FAM118B – Protein FAM118B, Homo sapiens

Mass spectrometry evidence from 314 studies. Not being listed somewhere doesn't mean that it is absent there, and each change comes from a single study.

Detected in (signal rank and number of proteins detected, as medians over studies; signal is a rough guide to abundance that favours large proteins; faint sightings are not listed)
* NT2-D1 cells | rank 1300 of 4800 (1 study)
* enteroids | rank 1700 of 6300 (1 study)
* sperm | rank 1800 of 5000 (3 studies, 850 to 2100)
* fibroblasts (Homo sapiens with Human betaherpesvirus 5) | rank 2200 of 6900 (1 study)
* double-positive cells | rank 2000 of 5800 (1 study)
* stem cell-derived cerebral organoids | rank 2000 of 5600 (1 study)
* neurons | rank 2100 of 5800 (1 study)
* embryoid bodies | rank 2400 of 7200 (1 study)
* Ishikawa cells | rank 2500 of 6800 (1 study)
* dermal microvascular endothelial cells | rank 2500 of 6500 (1 study)
* Caco-2 cells | rank 2700 of 6800 (3 studies, 2600 to 4000)
* HEK293T cells (Homo sapiens with Severe acute respiratory syndrome coronavirus 2) | rank 2400 of 5200 (1 study)
* dermal lymphatic endothelial cells | rank 2200 of 4600 (1 study)
* iPSC-derived cardiomyocytes | rank 3100 of 8600 (2 studies, 2200 to 4000)
* iPS cells | rank 2200 of 4300 (3 studies, 2000 to 4600)
* 143B cells | rank 2300 of 4500 (1 study)
* iPSC-derived neuronal cells | rank 2900 of 7600 (1 study)
* differentiated neural progenitor cells | rank 2600 of 5900 (1 study)
* MEG-01 cells | rank 2900 of 7400 (1 study)
* IMR-90 cells | rank 2900 of 7500 (1 study)
* K029A cells | rank 2800 of 6600 (1 study)
* LS180 cells | rank 3600 of 11000 (1 study)
* T-ALL cells | rank 3000 of 7500 (1 study)
* H9 embryonic stem cells | rank 2400 of 4600 (1 study)
* SK-MEL-28 cells | rank 3600 of 11000 (1 study)
* HEK293 Flp-In cells | rank 3300 of 8400 (1 study)
* induced pluripotent stem cells | rank 3200 of 7800 (13 studies, middle half 2300 to 3700)
* SK-N-BE(2)-C cells | rank 2500 of 4700 (1 study)
* HCC1937 cells | rank 2300 of 4100 (1 study)
* iPSC-derived myoblasts | rank 2800 of 5700 (1 study)
* neural progenitor cells | rank 3200 of 7300 (3 studies, 2300 to 4400)
* MRC-5 cells (Homo sapiens with Simian adenovirus Y25 with Severe acute respiratory syndrome coronavirus 2) | rank 2900 of 5900 (1 study)
* embryonic stem cells | rank 3400 of 8100 (4 studies, 2400 to 4600)
* SW480 cells | rank 3400 of 7900 (5 studies, 2900 to 5000)
* HFFF-TERT fibroblasts (Homo sapiens with Human betaherpesvirus 5) | rank 3200 of 7000 (2 studies, 2800 to 3600)
* fibroblasts (Homo sapiens with Murine respirovirus) | rank 3300 of 7300 (1 study)
* NALM-6 cells | rank 3500 of 8100 (1 study)
* 2-cell embryo | rank 3000 of 6100 (1 study)
* NCI-H1975 cells | rank 3500 of 7900 (1 study)
* iPSC-derived cardiac cells | rank 3300 of 6800 (1 study)
* A549 cells (Homo sapiens with Influenza B virus) | rank 2900 of 5300 (1 study)
* fibroblasts | rank 3300 of 7000 (2 studies, 3200 to 3400)
* LGG275 astrocytoma cells | rank 2900 of 5300 (1 study)
* iPSC-derived astrocytes (Homo sapiens with JC polyomavirus) | rank 3400 of 7600 (1 study)
* KM12L4a cells | rank 3000 of 5600 (1 study)
* MRC-5 cells | rank 2700 of 4700 (2 studies, 2400 to 3000)
* melanoma | rank 3400 of 7400 (2 studies, 3200 to 3600)
* Panc 10.05 cells | rank 2900 of 5500 (1 study)
* mammary epithelial and breast cancer cell lines | rank 2600 of 4300 (1 study)
* fibroblasts (Homo sapiens with human cytomegalovirus) | rank 3300 of 6600 (1 study)
* MDA-MB-231 cells | rank 3500 of 7500 (2 studies, 3500 to 3600)
* HFFF-TERT fibroblasts | rank 3400 of 6900 (2 studies, 2500 to 4200)
* HFFF-TERT fibroblasts (Homo sapiens with Vaccinia virus) | rank 3400 of 6900 (2 studies, 2600 to 4300)
* BLM cells | rank 3600 of 7700 (1 study)
* iPSC-derived retinal pigment epithelium | rank 3600 of 7600 (1 study)
* MDA-MB-468 cells | rank 3900 of 8800 (2 studies, 3600 to 4100)
* RKO cells | rank 3500 of 7300 (3 studies, 2800 to 3700)
* A673 cells | rank 3300 of 6300 (1 study)
* lung microvascular endothelial cells | rank 2800 of 4600 (1 study)
* SW480 and SW620 cells | rank 2500 of 3700 (1 study)
* telencephalic organoids | rank 3200 of 5900 (1 study)
* MDA-MB-415 cells | rank 2700 of 4000 (1 study)
* testis | rank 3200 of 5700 (1 study)
* K562 cells | rank 3500 of 6900 (11 studies, middle half 3400 to 3800)
* SW620 cells | rank 3700 of 7300 (2 studies, 3100 to 4200)
* KM12 cells | rank 2800 of 4300 (1 study)
* Flp-In 293 cells | rank 3800 of 7700 (1 study)
* T2 cells | rank 3000 of 4700 (1 study)
* HEK293T cells | rank 3500 of 6400 (21 studies, middle half 2900 to 4300)
* HEL cells | rank 3200 of 5500 (1 study)
* LPS141 cells | rank 4000 of 8200 (1 study)
* cardiac endothelial cells | rank 4000 of 8400 (1 study)
* OVCAR-8 cells | rank 3600 of 6600 (1 study)
* glioblastoma cells | rank 4100 of 8700 (2 studies, 3100 to 5000)
* A2780 cells | rank 3800 of 7300 (1 study)
* Kasumi-1 cells | rank 3000 of 4500 (2 studies, 1800 to 4100)
* T47D cells | rank 3100 of 4800 (4 studies, 2000 to 4400)
* lymphoma cell lines | rank 4300 of 9100 (1 study)
* Caco-2 cells (Homo sapiens with Severe acute respiratory syndrome coronavirus 2) | rank 3500 of 6100 (2 studies, 3100 to 3900)
* mesenchymal stem cells | rank 3900 of 7500 (1 study)
* SK-N-BE(2) cells | rank 3900 of 7600 (1 study)
* peripheral blood leukemia cells | rank 3400 of 5600 (1 study)
* HUVEC | rank 4200 of 8500 (3 studies, 3700 to 5500)
* brain microvascular endothelial cells | rank 3300 of 5300 (3 studies, 2900 to 3300)
* Huh7 cells (Homo sapiens with MERS coronavirus) | rank 3700 of 6900 (1 study)
* brain organoids (Homo sapiens with Oropouche virus) | rank 3300 of 5200 (1 study)
* MOLT-4 cells | rank 3500 of 6100 (1 study)
* A375 cells | rank 4100 of 8000 (4 studies, 3400 to 4900)
* HAP1 cells | rank 3900 of 7200 (5 studies, 3300 to 6500)
* kidney endothelial cells | rank 4200 of 8500 (1 study)
* stem cell-derived islets | rank 3100 of 4700 (1 study)
* pluripotent stem cells | rank 3500 of 5600 (1 study)
* KBM-7 cells | rank 4000 of 7500 (1 study)
* vertebra bone marrow | rank 3400 of 5400 (1 study)
* THP-1 macrophages | rank 3700 of 6300 (2 studies, 3300 to 4100)
* HEL92.1.7 cells | rank 3600 of 5800 (1 study)
* lung | rank 4600 of 9800 (2 studies, 4200 to 5000)
* HL-60 cells | rank 3500 of 5600 (2 studies, 3300 to 3700)
* Huh7 cells | rank 4200 of 8200 (5 studies, 2900 to 5600)
* brain endothelial cells | rank 4300 of 8500 (1 study)
* Ewing sarcoma cells | rank 4000 of 7300 (1 study)
* 1BR3-hTERT cells | rank 4000 of 7400 (1 study)
* NCI-H929 cells | rank 4300 of 8500 (1 study)
* SK-MEL-147 cells | rank 4200 of 8000 (1 study)
* U251 cells | rank 3500 of 5400 (1 study)
* foreskin fibroblasts | rank 4000 of 7200 (1 study)
* blood outgrowth endothelial cells | rank 4300 of 8300 (1 study)
* pancreatic cancer cells | rank 3700 of 6300 (1 study)
* cortical organoids | rank 3700 of 6100 (1 study)
* LM2 cells | rank 4100 of 7400 (1 study)
* HFFF2 cells (Homo sapiens with Human betaherpesvirus 5) | rank 4000 of 6800 (1 study)
* BT-549 cells | rank 4100 of 7200 (2 studies, 3400 to 4800)
* medulloblastoma | rank 4100 of 7200 (1 study)
* mesangial cells | rank 4000 of 6800 (1 study)
* U937 cells | rank 4000 of 6800 (2 studies)
* lung endothelial cells | rank 4500 of 8500 (1 study)
* AsPC-1 cells | rank 4000 of 6700 (1 study)
* microglia | rank 4100 of 7200 (1 study)
* A549 cells | rank 4400 of 7900 (7 studies, 1700 to 5700)
* ovarian clear cell carcinoma cells | rank 3800 of 6100 (1 study)
* prefrontal cortex | rank 4500 of 8500 (1 study)
* colorectal tumor | rank 4900 of 10000 (1 study)
* MIA PaCa-2 cells | rank 4100 of 6900 (4 studies, 3400 to 5600)
* endothelial colony forming cells | rank 4500 of 8300 (1 study)
* GSC456 glioblastoma stem cells | rank 4100 of 7000 (1 study)
* NCI-H2030 cells | rank 4400 of 7900 (1 study)
* kidney tubular epithelial cells | rank 4700 of 9200 (1 study)
* DLD-1 cells | rank 4800 of 9300 (2 studies, 3800 to 5700)
* EBC-1 cells | rank 4200 of 7100 (1 study)
* aortic endothelial cells | rank 4600 of 8600 (1 study)
* PANC-1 cells | rank 4200 of 7200 (4 studies, 2200 to 4500)
* MEL202 R625G-DEG cells | rank 4400 of 7900 (1 study)
* HMC3 cells | rank 4500 of 8200 (1 study)
* HaCaT cells (Homo sapiens with Human alphaherpesvirus 1) | rank 4000 of 6600 (1 study)
* Jurkat cells | rank 4100 of 6800 (9 studies, middle half 3500 to 5100)
* induced neurons | rank 4400 of 7600 (3 studies, 1700 to 4700)
* iPSC-derived neurons | rank 4300 of 7400 (4 studies, 1900 to 5100)
* cultured breast cell line | rank 4200 of 6900 (1 study)
* cancer cell lines | rank 4300 of 7300 (1 study)
* HEK293 cells | rank 4300 of 7300 (17 studies, middle half 3500 to 4700)
* JJN-3 cells | rank 4600 of 8400 (1 study)
* HCCLM3 cells | rank 3800 of 5800 (1 study)
* Huh7 cells (Homo sapiens with SARS coronavirus) | rank 4000 of 6500 (1 study)
* Ewing sarcoma xenograft tumors (Homo sapiens with Mus musculus) | rank 3800 of 5600 (1 study)
* SK-MEL-2 cells | rank 4100 of 6600 (1 study)
* umbilical vein endothelial cells | rank 4100 of 6500 (1 study)
* lentoid bodies | rank 4800 of 8700 (1 study)
* HCT116 cells | rank 4200 of 6700 (9 studies, middle half 3600 to 4400)
* BE(2)-C cells | rank 4400 of 7400 (1 study)
* colorectal cancer organoids | rank 4100 of 6400 (1 study)
* hTERT RPE-1 cells | rank 4500 of 7800 (2 studies, 3900 to 5200)
* bronchial epithelial cells | rank 3800 of 5500 (1 study)
* iPSC-derived endothelial cells | rank 4200 of 6700 (1 study)
* LNCaP cells | rank 4500 of 7600 (2 studies, 3500 to 5500)
* GAMG cells | rank 4300 of 7000 (2 studies, 4200 to 4500)
* LNCaP AI cells | rank 4300 of 6700 (1 study)
* WM239A cells | rank 4400 of 7200 (1 study)
* THP-1 macrophages (Homo sapiens with Vaccinia virus) | rank 4400 of 7200 (1 study)
* renal proximal tubular epithelial cells | rank 4500 of 7500 (1 study)
* iPSC-derived midbrain dopaminergic neurons | rank 4300 of 6800 (2 studies, 3600 to 4900)
* peripheral blood mononuclear cells | rank 4300 of 6600 (1 study)
* SH-SY5Y cells | rank 4900 of 8900 (6 studies, 2800 to 5900)
* A431 cells | rank 4600 of 7900 (1 study)
* Calu-3 cells (Homo sapiens with Severe acute respiratory syndrome coronavirus 2) | rank 4500 of 7400 (2 studies, 4100 to 4900)
* liver endothelial cells | rank 4800 of 8400 (1 study)
* HT-1080 cells | rank 4800 of 8500 (2 studies, 4500 to 5200)
* QBI-293 cells | rank 4400 of 7000 (1 study)
* renal proximal tubular epithelial cells (Homo sapiens with BK polyomavirus) | rank 4500 of 7500 (1 study)
* hESC-derived organoids | rank 4500 of 7200 (1 study)
* cardiac organoids | rank 4300 of 6600 (1 study)
* cerebral organoids | rank 4600 of 7500 (3 studies, 3400 to 4700)
* valve interstitial cells | rank 4600 of 7600 (1 study)
* GP2d cells | rank 4200 of 6200 (1 study)
* cultured cancer cells | rank 4900 of 8300 (1 study)
* A549 cells (Homo sapiens with Simian adenovirus Y25 with Severe acute respiratory syndrome coronavirus 2) | rank 4300 of 6400 (1 study)
* VL-17A cells | rank 4200 of 6100 (1 study)
* Mast97 cells | rank 5000 of 8700 (1 study)
* THP-1 cells | rank 4500 of 7100 (1 study)
* TEX cells | rank 4400 of 6800 (1 study)
* HepG2 cells | rank 4800 of 7800 (7 studies, 2600 to 6300)
* Ramos cells | rank 4400 of 6700 (2 studies, 4300 to 4600)
* LS1034 cells | rank 4800 of 7900 (1 study)
* trophectoderm-like cells | rank 5000 of 8600 (1 study)
* CD34+ hematopoietic stem/progenitor cells | rank 4500 of 7000 (1 study)
* U1 cells (Homo sapiens with Human immunodeficiency virus 1) | rank 4400 of 6400 (1 study)
* colon organoids | rank 4500 of 6800 (1 study)
* PC-3 cells | rank 4800 of 7500 (3 studies, 4000 to 4800)
* cervical squamous cell carcinoma cells | rank 4400 of 6300 (1 study)
* prostate cancer cells | rank 5400 of 9600 (1 study)
* midbrain organoids | rank 4400 of 6300 (1 study)
* pericytes (Homo sapiens with Severe acute respiratory syndrome coronavirus 2) | rank 4500 of 6500 (1 study)
* pericytes (Homo sapiens with Human immunodeficiency virus 1 with Severe acute respiratory syndrome coronavirus 2) | rank 4500 of 6500 (1 study)
* mobilized peripheral blood CD34+ cells | rank 5000 of 8300 (1 study)
* MM.1S cells | rank 4600 of 7000 (3 studies, 4100 to 4700)
* prostate cancer organoids | rank 4700 of 7100 (1 study)
* iPSC-derived dopaminergic neurons | rank 5200 of 8800 (1 study)
* pericytes | rank 4500 of 6500 (1 study)
* urothelial cells | rank 4800 of 7500 (1 study)
* RC-K8 cells | rank 5000 of 7800 (1 study)
* synovial membrane | rank 4700 of 7000 (1 study)
* Merkel cell carcinoma xenograft tumor (Homo sapiens with Mus musculus) | rank 5800 of 11000 (1 study)
* PSN1 cells | rank 5300 of 8900 (1 study)
* MV4-11 cells | rank 4700 of 6900 (2 studies, 3000 to 6400)
* osteosarcoma cells | rank 4800 of 7100 (1 study)
* urothelial cells (Homo sapiens with BK polyomavirus) | rank 4900 of 7500 (1 study)
* SW1463 cells | rank 5300 of 8600 (1 study)
* 1321N1 cells | rank 5900 of 11000 (1 study)
* MCF7 and T47D cells | rank 4900 of 7400 (1 study)
* SUM159PT cells | rank 4900 of 7200 (1 study)
* HaCaT cells | rank 5300 of 8400 (3 studies, 4100 to 6400)
* NCI-H1568 cells | rank 4900 of 7200 (1 study)
* SaOS-2 cells | rank 4900 of 7000 (1 study)
* Calu-3 cells | rank 5000 of 7400 (1 study)
* placenta barrier model | rank 4900 of 7000 (1 study)
* ARPE-19 cells | rank 5300 of 8300 (1 study)
* H441 cells | rank 5200 of 7600 (1 study)
* leukemic stem/progenitor cells | rank 5200 of 7800 (1 study)
* MAST109 cells | rank 5600 of 8700 (1 study)
* OPM-2 cells | rank 5400 of 8100 (1 study)
* 293T cells (Homo sapiens with Severe acute respiratory syndrome coronavirus 2) | rank 5300 of 7600 (1 study)
* HMy2.C1R cells | rank 5300 of 7700 (1 study)
* U2OS cells | rank 5400 of 8000 (5 studies, 3300 to 6700)
* iPSC-derived macrophages | rank 5800 of 9100 (1 study)
* SEM cells | rank 5600 of 8100 (1 study)
* iPSC-derived neural cells | rank 5700 of 8300 (1 study)
* HT-29 cells | rank 6000 of 9100 (3 studies, 1700 to 6400)
* T-REx-293 cells | rank 5900 of 8900 (1 study)
* NCI-H660 cells | rank 6200 of 9500 (1 study)
* SNU-C5 cells (Homo sapiens with Escherichia coli) | rank 6300 of 9100 (1 study)

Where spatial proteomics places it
* cytosol (UniProt gives nucleus and cajal body) | U2OS cells, HEK293 cells, SGBS preadipocytes
* nucleus | NCI-H1975 cells, NCI-H2009 cells

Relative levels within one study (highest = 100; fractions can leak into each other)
* HCC1187 cells 100, BT-549 cells 74, HCC1569 cells 68, HCC1937 cells 54, down to MCF7 cells 25
* CAL-51 cells 100, T47D cells 72, SUM149PT cells 57, MDA-MB-157 cells 57, down to HCC1419 cells 25
* induced pluripotent stem cells 100, embryoid bodies 91, foreskin fibroblasts 45
* induced pluripotent stem cells 100, HT-29 cells 94, RKO cells 51
* NCI-H1975 cells 100, K562 cells 90, BLM cells 87, Jurkat cells 86, down to MCF7 cells 21
* PANC-1 cells 100, Panc 10.05 cells 55, AsPC-1 cells 32, MIA PaCa-2 cells 23, down to SW1990 cells 7
* fractions of neural stem cells: cytosol 100, whole 84, nucleus 27
* fractions of HEK293T cells: whole 100, microsomes 55, REEP5-positive ER membrane vesicles 48

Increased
* EBV infection (2 days) vs uninfected, in primary B cells isolated from human peripheral blood and cultured: 1.8-fold (n=3)
* EBV infection (4 days) vs uninfected, in primary B cells isolated from human peripheral blood and cultured: 2-fold (n=3)
* EBV infection (7 days) vs uninfected, in primary B cells isolated from human peripheral blood and cultured: 1.8-fold (n=3)
* EBV infection (28 days) vs uninfected, in primary B cells isolated from human peripheral blood and cultured: 2.3-fold (n=3)
* 90 days of differentiation vs undifferentiated stem cells, in human neocortex-derived neuroepithelial stem cell cultures: 2.4-fold (n=3)
* 120 days of differentiation vs undifferentiated stem cells, in human neocortex-derived neuroepithelial stem cell cultures: 1.5-fold (n=2)
* HNF4A DNA-binding domain deletion vs wild type, at day 16, in immature hepatocytes (day 16 of differentiation) derived from human embryonic stem cells: quantified only in Day 16 DBD mutant (n=4)
* HCMV infection (48 h) vs mock, in ZAP knockout cells, in human HFF-1 foreskin fibroblasts: 1.5-fold (n=4)
* iPSC 201B7 vs parental dermal fibroblasts, in human induced pluripotent stem cells 201B7 vs human dermal fibroblasts HDF1388 in culture: 1.9-fold (n=3)
* HSV-1 (MOI 1, 5 days) vs mock infection, in human iPSC-derived (KOLF2.1J) neurons differentiated for 21 days: 1.5-fold (n=3)
* Plasmax vs DMEM culture medium, in human MDA-MB-231BR breast cancer cells: quantified only in Plasmax (n=3)
* wheldone (1 µM, 24 h) vs DMSO, in human OV231 ovarian cancer cells: 1.8-fold (n=3)
* RMC-7977 (168 h) vs DMSO, in human PANC-1 pancreatic cancer cells: 1.6-fold (n=3)
* 5 uM brequinar (7 days) vs DMSO, in human PaTu-8902 pancreatic cancer cells: 1.8-fold (n=3)
* day 18 vs day 0 of neuronal induction, 2D culture, in human ReNcell neural stem cells differentiated into neurons: 1.4-fold (n=2)
* day 3 vs day 0 of neuronal induction, 3D culture, in human ReNcell neural stem cells differentiated into neurons: 1.4-fold (n=2)
* day 8 vs day 0 of neuronal induction, 3D culture, in human ReNcell neural stem cells differentiated into neurons: 1.5-fold (n=2)
* day 18 vs day 0 of neuronal induction, 3D culture, in human ReNcell neural stem cells differentiated into neurons: 1.5-fold (n=2)
* differentiated vs undifferentiated, wild type, in human SH-SY5Y neuroblastoma cells: 3.2-fold (n=3)
* VZV infection (48 h) vs uninfected, in human SK-N-BE2 neuroblastoma cells: 1.9-fold (n=12)

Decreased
* 6 Gy irradiation (48 h) vs untreated, in PBRM1 knockout cells, in human 1BR3-hTERT immortalized fibroblasts: 1.5-fold (n=2)
* DZNep vs vehicle, SARS-CoV infected, in human A549-ACE2 cells: quantified only in SARS-CoV vehicle (n=4)
* cortical organoids (IDMA medium) vs undifferentiated iPSCs, in 10-week cortical organoids differentiated from human induced pluripotent stem cells vs human induced pluripotent stem cells (UCLiOO017-A-1 line): 2.6-fold (n=3)
* STM METTL3 inhibitor vs DMSO, in cultured human cells: 1.4-fold (n=4)
* induced hepatocytes vs iPSCs, both control, in induced hepatocytes differentiated from human iPSCs in culture vs human induced pluripotent stem cells: 1.9-fold (n=5)
* day 4 vs day 0 of neuronal differentiation, in H9 human embryonic stem cells differentiating into induced neurons by NGN2 induction: 1.3-fold (n=2)
* day 6 vs day 0 of neuronal differentiation, in H9 human embryonic stem cells differentiating into induced neurons by NGN2 induction: 1.4-fold (n=2)
* day 7 of neuronal induction vs undifferentiated iPSCs, in human iPSC-derived cells carrying doxycycline-inducible NGN2, cultured feeder-free: 1.5-fold (n=3)
* day 14 of neuronal induction vs undifferentiated iPSCs, in human iPSC-derived cells carrying doxycycline-inducible NGN2, cultured feeder-free: 1.8-fold (n=3)
* day 60 vs day 5 of maturation, wild type, in human iPSC-derived cardiomyocytes: 15-fold (n=3)
* day 60 vs day 5 of maturation, cTnC D65A mutant, in human iPSC-derived cardiomyocytes: 2.8-fold (n=3)
* day 17 of differentiation vs day 0, in human induced pluripotent stem cells differentiated into keratinocytes in culture: 1.8-fold (n=5)
* LPS (24 h) vs unstimulated, in human iPSC-derived macrophages (KOLF2 line) differentiated in culture: 1.6-fold (n=3)
* day 28 of neuronal differentiation vs undifferentiated iPSCs, in human KOLF2.1J iPSCs differentiated into neurons in culture: 2.3-fold (n=5)
* day 5 vs day 0 of doxycycline-induced NGN3 differentiation, in human NGN3-inducible iPSC-derived neurons (NGN3m line) differentiated in culture: 2.1-fold (n=3)
* day 7 of differentiation vs day 0 iPSCs, in human Ff-I01 iPSCs differentiated into hepatocyte-like cells in 2D culture: 1.3-fold (n=3)
* day 11 of differentiation vs day 0 iPSCs, in human Ff-I01 iPSCs differentiated into hepatocyte-like cells in 2D culture: 1.8-fold (n=3)
* day 13 of differentiation vs day 0 iPSCs, in human Ff-I01 iPSCs differentiated into hepatocyte-like cells in 2D culture: 2.8-fold (n=3)
* day 17 of differentiation vs day 0 iPSCs, in human Ff-I01 iPSCs differentiated into hepatocyte-like cells in 2D culture: 5-fold (n=2)
* day 21 of differentiation vs day 0 iPSCs, in human Ff-I01 iPSCs differentiated into hepatocyte-like cells in 2D culture: 3-fold (n=3)
* long-term estrogen-deprived (LTED) vs parental, both serum-starved and unstimulated, in human MCF7 breast cancer cells: 2.6-fold (n=3)
* radioresistant vs parental (radiosensitive), in human MDA-MB-231 triple-negative breast cancer cells: 3.8-fold (n=3)
* day 59 duct-like organoids vs day 13 pancreatic progenitors, in pancreatic cells differentiated in vitro from human embryonic stem cell line HUES8: 1.3-fold (n=3)
* 10 µM TBBPA vs DMSO (8 days), in in vitro differentiated human SGBS adipocytes: 1.6-fold (n=4)
* 10 µM TCBPA vs DMSO (8 days), in in vitro differentiated human SGBS adipocytes: 1.5-fold (n=4)
* reconditioning with whole blood vs decellularized, in tissue-engineered human veins: 1.5-fold (n=15)

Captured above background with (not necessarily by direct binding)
* GlcNAz labeling vs no GlcNAz, in GlcNAz click-chemistry pull-downs from human HEK293T cells: 4.6-fold (n=3)
* FLAG-USP19 pull-down vs FLAG-MXRA8 pull-down, in anti-FLAG pull-downs from human HEK293T cells: 2.2-fold (n=4)
* GFP-VPS4a pull-down vs GFP control pull-down, in anti-GFP pull-downs from human U2OS cells: 3.7-fold (n=3)

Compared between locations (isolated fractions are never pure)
* nucleus vs cytosol, resting cells, in Homo sapiens CD4+ T cells: 4.5-fold lower (n=3)
* membrane/organelle fraction vs cytosol, resting cells, in Homo sapiens CD4+ T cells: 2.4-fold lower (n=3)
* fibroblasts vs iPSCs, in Homo sapiens: 2.1-fold lower (n=3)
* foreskin fibroblasts vs H9 embryonic stem cells, in Homo sapiens: 1.6-fold lower (n=3)
* foreskin fibroblasts vs HS980 embryonic stem cells, in Homo sapiens: 1.5-fold lower (n=3)
* microsomes vs cell lysate, in human HEK293T cells expressing cleavable epitope-tagged REEP5: 1.7-fold lower (n=3)
* HLE cells vs PH5CH hepatocytes, in Homo sapiens: 3.3-fold higher (n=3)
* nucleus vs whole cell input, in human neural stem cells: 3.2-fold lower (n=4)
* nucleus vs cytosol, in human neural stem cells: 3.7-fold lower (n=4)
* RKO cells vs iPSCs, in Homo sapiens: 1.9-fold lower (n=3)

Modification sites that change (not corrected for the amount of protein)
* S9 phosphorylation (Q9BPY3): CT45 siRNA vs control siRNA, carboplatin, in human 59M ovarian cancer cells: 1.8-fold higher (n=4)